**AUP1 (AUP1 lipid droplet regulating VLDL assembly factor) in Sus scrofa**

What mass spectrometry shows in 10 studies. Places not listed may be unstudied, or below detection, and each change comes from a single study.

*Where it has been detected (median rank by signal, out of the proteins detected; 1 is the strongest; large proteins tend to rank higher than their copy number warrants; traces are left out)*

- pancreas  #1400 of 6500 (2 studies, 1200 to 1500)
- duodenum  #1400 of 3500 (1 study)
- distal colon  #1400 of 3200 (1 study)
- jejunum  #1700 of 3500 (1 study)
- pancreatic ductal organoids  #2700 of 8300 (1 study)
- liver  #2400 of 5600 (1 study)
- endometrium  #2500 of 5100 (1 study)
- anterior pituitary cells  #2800 of 6400 (1 study)
- cecum  #2300 of 3500 (1 study)
- lung  #3100 of 4600 (1 study)
- right ventricle  #3400 of 5000 (1 study)

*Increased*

- 6 months vs 0 months old, small-body Lijiang pigs [longissimus dorsi muscle of small-body Lijiang pigs]: 1.6-fold (n=3)